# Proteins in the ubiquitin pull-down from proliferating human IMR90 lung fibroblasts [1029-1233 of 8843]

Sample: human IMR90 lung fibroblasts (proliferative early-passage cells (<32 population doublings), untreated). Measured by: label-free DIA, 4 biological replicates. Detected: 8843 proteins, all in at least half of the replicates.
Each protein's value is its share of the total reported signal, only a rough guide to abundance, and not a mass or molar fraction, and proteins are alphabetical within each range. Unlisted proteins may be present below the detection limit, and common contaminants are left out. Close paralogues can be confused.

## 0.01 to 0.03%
Alanine--tRNA ligase, cytoplasmic (AARS1) [P49588]; Alanyl-tRNA editing protein Aarsd1 (AARSD1) [Q9BTE6]; sn-1-specific diacylglycerol lipase ABHD11 (ABHD11) [Q8NFV4]; Actin, gamma-enteric smooth muscle (ACTG2) [P63267]; Actin-related protein 10 (ACTR10) [Q9NZ32]; Beta-centractin (ACTR1B) [P42025]; Glycogen debranching enzyme (AGL) [P35573]; Aminoacyl tRNA synthase complex-interacting multifunctional protein 2 (AIMP2) [Q13155]; Adenylate kinase isoenzyme 1 (AK1) [P00568]; Aldehyde dehydrogenase family 3 member A2 (ALDH3A2) [P51648]; Alpha-aminoadipic semialdehyde dehydrogenase (ALDH7A1) [P49419]; 4-trimethylaminobutyraldehyde dehydrogenase (ALDH9A1) [P49189]; E3 ubiquitin-protein ligase AMFR (AMFR) [Q9UKV5].
AMP deaminase 2 (AMPD2) [Q01433]; DNA repair nuclease/redox regulator APEX1 (APEX1) [P27695]; Adenine phosphoribosyltransferase (APRT) [P07741]; ADP-ribosylation factor 6 (ARF6) [P62330]; Rho GTPase-activating protein 21 (ARHGAP21) [A0A805TBS0]; ADP-ribosylation factor-like protein 3 (ARL3) [P36405]; Actin-related protein 2/3 complex subunit 1A (ARPC1A) [Q92747]; Aspartyl/asparaginyl beta-hydroxylase (ASPH) [Q12797]; ATP synthase F(0) complex subunit g, mitochondrial (ATP5MG) [O75964]; Apoptosis regulator BAX (BAX) [Q07812]; Biliverdin reductase A (BLVRA) [P53004]; Mitotic checkpoint protein BUB3 (BUB3) [O43684]; Multifunctional protein CAD (CAD) [P27708].
Calcium-regulated heat-stable protein 1 (CARHSP1) [Q9Y2V2]; Cysteine--tRNA ligase, cytoplasmic (CARS1) [P49589]; Chromobox protein homolog 5 (CBX5) [P45973]; CCN family member 2 (CCN2) [P29279]; Serine/threonine-protein kinase MRCK beta (CDC42BPB) [Q9Y5S2]; Centromere protein Q (CENPQ) [Q7L2Z9]; Clathrin interactor 1 (CLINT1) [Q14677]; Putative lipid scramblase CLPTM1 (CLPTM1) [O96005]; Clathrin light chain A (CLTA) [P09496]; Procollagen galactosyltransferase 1 (COLGALT1) [Q8NBJ5]; Copine-1 (CPNE1) [Q99829]; Casein kinase II subunit beta (CSNK2B) [P67870]; Cysteine and glycine-rich protein 2 (CSRP2) [Q16527].
Di-N-acetylchitobiase (CTBS) [Q01459]; Catenin alpha-1 (CTNNA1) [P35221]; Catenin beta-1 (CTNNB1) [P35222]; Dolichyl-diphosphooligosaccharide--protein glycosyltransferase subunit DAD1 (DAD1) [P61803]; D-dopachrome decarboxylase (DDT) [P30046]; ATP-dependent RNA helicase DDX19A (DDX19A) [Q9NUU7]; Probable ATP-dependent RNA helicase DDX6 (DDX6) [P26196]; 2,4-dienoyl-CoA reductase [(3E)-enoyl-CoA-producing], mitochondrial (DECR1) [Q16698]; Diacylglycerol kinase alpha (DGKA) [P23743]; DnaJ homolog subfamily B member 11 (DNAJB11) [Q9UBS4]; Dynamin-1-like protein (DNM1L) [O00429]; Dolichol-phosphate mannosyltransferase subunit 1 (DPM1) [O60762]; Thymidylate kinase (DTYMK) [P23919].
Enoyl-CoA hydratase, mitochondrial (ECHS1) [P30084]; Polycomb protein EED (EED) [O75530]; Protein EFR3 homolog A (EFR3A) [A0A1B0GUZ7]; EH domain-containing protein 3 (EHD3) [Q9NZN3]; Eukaryotic translation initiation factor 2 subunit 2 (EIF2S2) [P20042]; Eukaryotic initiation factor 4A-II (EIF4A2) [Q14240]; Elongin-C (ELOC) [Q15369]; Band 4.1-like protein 2 (EPB41L2) [O43491]; Erlin-2 (ERLIN2) [O94905]; Electron transfer flavoprotein subunit beta (ETFB) [P38117]; RNA-binding protein EWS (EWSR1) [Q01844]; Protein NOXP20 (FAM114A1) [Q8IWE2]; Flap endonuclease 1 (FEN1) [P39748].
Peptidyl-prolyl cis-trans isomerase FKBP3 (FKBP3) [Q00688]; Formin-like protein 3 (FMNL3) [Q8IVF7]; RNA-binding protein FXR1 (FXR1) [A0A8V8TMQ1]; Glyoxalase domain-containing protein 4 (GLOD4) [Q9HC38]; Glutaredoxin-3 (GLRX3) [O76003]; Glia maturation factor beta (GMFB) [P60983]; Guanine nucleotide-binding protein-like 3 (GNL3) [Q9BVP2]; N-acetylglucosamine-6-sulfatase (GNS) [P15586]; GrpE protein homolog 1, mitochondrial (GRPEL1) [Q9HAV7]; G-rich sequence factor 1 (GRSF1) [Q12849]; Eukaryotic peptide chain release factor GTP-binding subunit ERF3B (GSPT2) [Q8IYD1]; Glutathione reductase, mitochondrial (GSR) [P00390]; General transcription factor IIH subunit 1 (GTF2H1) [P32780].
GTP-binding protein 1 (GTPBP1) [O00178]; DnaJ homolog subfamily C member 14 (H0YHG0); Histone H1.10 (H1-10) [Q92522]; HBS1-like protein (HBS1L) [Q9Y450]; HLA class I histocompatibility antigen, A alpha chain (HLA-A) [P04439]; Signal peptide peptidase (HM13) [Q8TCT9]; Hydroxymethylglutaryl-CoA synthase, cytoplasmic (HMGCS1) [Q01581]; Very-long-chain 3-oxoacyl-CoA reductase (HSD17B12) [Q53GQ0]; Putative heat shock protein HSP 90-beta 4 (HSP90AB4P) [Q58FF6]; Isocitrate dehydrogenase [NAD] subunit beta, mitochondrial (IDH3B) [O43837]; Ras GTPase-activating-like protein IQGAP2 (IQGAP2) [Q13576]; Integrin alpha-5 (ITGA5) [P08648]; Integral membrane protein 2C (ITM2C) [Q9NQX7].
Lysine--tRNA ligase (KARS1) [Q15046]; ER lumen protein-retaining receptor 3 (KDELR3) [O43731]; GTPase KRas (KRAS) [P01116]; LIM domain 7 (LMO7) [F8WD26]; Leucine-rich PPR motif-containing protein, mitochondrial (LRPPRC) [P42704]; Leucine-rich repeat-containing protein 47 (LRRC47) [Q8N1G4]; Dual specificity mitogen-activated protein kinase kinase 1 (MAP2K1) [Q02750]; Dual specificity mitogen-activated protein kinase kinase 2 (MAP2K2) [P36507]; MAP7 domain-containing protein 1 (MAP7D1) [Q3KQU3]; MAP kinase-activated protein kinase 2 (MAPKAPK2) [P49137]; Methionine adenosyltransferase 2 subunit beta (MAT2B) [Q9NZL9]; Germinal-center associated nuclear protein (MCM3AP) [O60318]; Malignant T-cell-amplified sequence 1 (MCTS1) [Q9ULC4].
Myosin phosphatase Rho-interacting protein (MPRIP) [A0A494BZV2]; Maestro heat-like repeat-containing protein family member 1 (MROH1) [Q8NDA8]; mRNA turnover protein 4 homolog (MRTO4) [Q9UKD2]; Microtubule cross-linking factor 1 (MTCL1) [Q9Y4B5]; Myb-binding protein 1A (MYBBP1A) [Q9BQG0]; Myelin expression factor 2 (MYEF2) [A0A0A0MR39]; MYG1 exonuclease (MYG1) [Q9HB07]; N-acetylneuraminate-9-phosphate synthase (NANS) [Q9NR45]; NADH dehydrogenase [ubiquinone] 1 alpha subcomplex assembly factor 3 (NDUFAF3) [Q9BU61]; Adaptin ear-binding coat-associated protein 2 (NECAP2) [Q9NVZ3]; Protein NipSnap homolog 3A (NIPSNAP3A) [Q9UFN0]; Atrial natriuretic peptide receptor 2 (NPR2) [P20594]; Nurim (NRM) [Q8IXM6].
RNA cytosine C(5)-methyltransferase NSUN2 (NSUN2) [Q08J23]; Nuclear ubiquitous casein and cyclin-dependent kinase substrate 1 (NUCKS1) [Q9H1E3]; Cleavage and polyadenylation specificity factor subunit 5 (NUDT21) [O43809]; Prolyl 4-hydroxylase subunit alpha-1 (P4HA1) [P13674]; Prolyl 4-hydroxylase subunit alpha-2 (P4HA2) [O15460]; Palladin (PALLD) [Q8WX93]; Poly [ADP-ribose] polymerase 1 (PARP1) [P09874]; Pyruvate dehydrogenase E1 component subunit alpha, somatic form, mitochondrial (PDHA1) [P08559]; Pyridoxal kinase (PDXK) [O00764]; Prefoldin subunit 2 (PFDN2) [Q9UHV9]; 6-phosphogluconolactonase (PGLS) [O95336]; Membrane-associated progesterone receptor component 2 (PGRMC2) [O15173]; Phosphatidylinositol transfer protein beta isoform (PITPNB) [P48739].
Urokinase-type plasminogen activator (PLAU) [P00749]; Multifunctional procollagen lysine hydroxylase and glycosyltransferase LH3 (PLOD3) [O60568]; Proteolipid protein 2 (PLP2) [Q04941]; Phosphomannomutase 2 (PMM2) [O15305]; Serine/threonine-protein phosphatase 2A 56 kDa regulatory subunit delta isoform (PPP2R5D) [Q14738]; Serine/threonine-protein phosphatase 2A 56 kDa regulatory subunit epsilon isoform (PPP2R5E) [Q16537]; Peroxisome proliferator-activated receptor gamma coactivator-related protein 1 (PPRC1) [Q5VV67]; cAMP-dependent protein kinase catalytic subunit alpha (PRKACA) [P17612]; Phosphoserine aminotransferase (PSAT1) [Q9Y617]; Proteasome activator complex subunit 1 (PSME1) [Q06323]; Prothymosin alpha (PTMA) [P06454]; Poly(U)-binding-splicing factor PUF60 (PUF60) [Q9UHX1]; Paxillin (PXN) [A0A1B0GTU4].
RAP1B, member of RAS oncogene family (RAP1B) [F5GZG1]; Rap1 GTPase-GDP dissociation stimulator 1 (RAP1GDS1) [P52306]; RNA-binding protein 14 (RBM14) [Q96PK6]; Ribosomal protein uL24-like (RPL26L1) [Q9UNX3]; Large ribosomal subunit protein eL37 (RPL37) [P61927]; Ribosomal L1 domain-containing protein 1 (RSL1D1) [O76021]; RuvB-like 1 (RUVBL1) [Q9Y265]; RuvB-like 2 (RUVBL2) [Q9Y230]; Protein S100-A13 (S100A13) [Q99584]; SUMO-activating enzyme subunit 1 (SAE1) [Q9UBE0]; Sorting and assembly machinery component 50 homolog (SAMM50) [Q9Y512]; Serine--tRNA ligase, cytoplasmic (SARS1) [P49591]; Ribosome maturation protein SBDS (SBDS) [Q9Y3A5].
Scavenger receptor class B member 2 (SCARB2) [A0A1W2PS43]; Sec1 family domain-containing protein 1 (SCFD1) [A0A7I2V5I2]; Protein transport protein Sec24D (SEC24D) [O94855]; Sentrin-specific protease 8 (SENP8) [Q96LD8]; Serine incorporator 5 (SERINC5) [Q86VE9]; Actin-histidine N-methyltransferase (SETD3) [Q86TU7]; Sideroflexin-1 (SFXN1) [Q9H9B4]; Tricarboxylate transport protein, mitochondrial (SLC25A1) [P53007]; Structural maintenance of chromosomes flexible hinge domain-containing protein 1 (SMCHD1) [A6NHR9]; Nonsense-mediated mRNA decay factor SMG8 (SMG8) [Q8ND04]; Beta-2-syntrophin (SNTB2) [Q13425]; Superoxide dismutase [Mn], mitochondrial (SOD2) [P04179]; SPARC (SPARC) [P09486].
SPATS2-like protein (SPATS2L) [Q9NUQ6]; Spectrin beta chain, non-erythrocytic 1 (SPTBN1) [Q01082]; Signal recognition particle subunit SRP54 (SRP54) [P61011]; Serine/arginine-rich splicing factor 10 (SRSF10) [O75494]; Serine/arginine-rich splicing factor 6 (SRSF6) [Q13247]; Serine/arginine-rich splicing factor 9 (SRSF9) [Q13242]; Translocon-associated protein subunit gamma (SSR3) [Q9UNL2]; FACT complex subunit SSRP1 (SSRP1) [Q08945]; Cohesin subunit SA-1 (STAG1) [Q8WVM7]; Signal transducing adapter molecule 2 (STAM2) [O75886]; Serine/threonine-protein kinase 25 (STK25) [O00506]; Syntaxin-8 (STX8) [Q9UNK0]; Succinate--CoA ligase [ADP/GDP-forming] subunit alpha, mitochondrial (SUCLG1) [P53597].
Synaptojanin-2-binding protein (SYNJ2BP) [P57105]; TAR DNA-binding protein 43 (TARDBP) [Q13148]; Tax1-binding protein 3 (TAX1BP3) [O14907]; TBC1 domain family member 9B (TBC1D9B) [Q66K14]; Tubulin-specific chaperone D (TBCD) [Q9BTW9]; Zona occludens protein 1 (TJP1) [A0A087X0K9]; Transmembrane 9 superfamily member 2 (TM9SF2) [Q99805]; Transmembrane protein 43 (TMEM43) [Q9BTV4]; E3 ubiquitin/ISG15 ligase TRIM25 (TRIM25) [Q14258]; Triple functional domain protein (TRIO) [O75962]; Translin (TSN) [E9PGT1]; Translocator protein (TSPO) [P30536]; Twinfilin-1 (TWF1) [Q12792].
SUMO-activating enzyme subunit 2 (UBA2) [Q9UBT2]; Ubiquitin-like modifier-activating enzyme 7 (UBA7) [P41226]; NEDD8-conjugating enzyme Ubc12 (UBE2M) [P61081]; Ubiquitin-fold modifier 1 (UFM1) [P61960]; UTP--glucose-1-phosphate uridylyltransferase (UGP2) [Q16851]; Cytochrome b-c1 complex subunit 2, mitochondrial (UQCRC2) [P22695]; Intermembrane lipid transfer protein VPS13C (VPS13C) [Q709C8]; Vacuolar protein sorting-associated protein 26A (VPS26A) [O75436]; Vacuolar protein sorting-associated protein 51 homolog (VPS51) [Q9UID3]; WASH complex subunit 5 (WASHC5) [Q12768].